== AL136295.1, transmembrane 9 superfamily member 1 in Homo sapiens ==

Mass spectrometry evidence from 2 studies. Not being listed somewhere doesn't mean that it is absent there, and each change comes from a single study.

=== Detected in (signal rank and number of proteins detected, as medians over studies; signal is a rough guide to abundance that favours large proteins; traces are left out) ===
- NALM-6 cells: #1800 of 8100 (1 study)
- right atrium: #3200 of 5300 (1 study)
- left atrium: #3400 of 5300 (1 study)
- left ventricle: #3400 of 5000 (1 study)